== Arabidopsis thaliana At2g20560/T13C7.15 (DNAJ) ==

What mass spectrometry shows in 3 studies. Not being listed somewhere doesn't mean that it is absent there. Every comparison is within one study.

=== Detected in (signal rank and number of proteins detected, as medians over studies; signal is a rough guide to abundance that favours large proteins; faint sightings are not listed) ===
* seed: no. 740 of 4600 (2 studies, 620 to 870)

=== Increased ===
* seeds of Arabidopsis thaliana accession Cvi-0 vs seeds of Arabidopsis thaliana accession Col-0 | Cvi-0 vs Col-0, imbibed seeds, monosomal fraction | 3-fold (n=3)
* seeds of Arabidopsis thaliana accession Cvi-0 vs seeds of Arabidopsis thaliana accession Col-0 | Cvi-0 vs Col-0, imbibed seeds, polysomal fraction | 3.1-fold (n=3)

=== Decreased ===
* seeds of Arabidopsis thaliana Col-0 | 48 h vs 26 h after imbibition | 3.7-fold (n=3)
* seeds of Arabidopsis thaliana accession Col-0 | imbibed (48 h) vs freshly harvested seeds, polysomal fraction | 4.6-fold (n=3)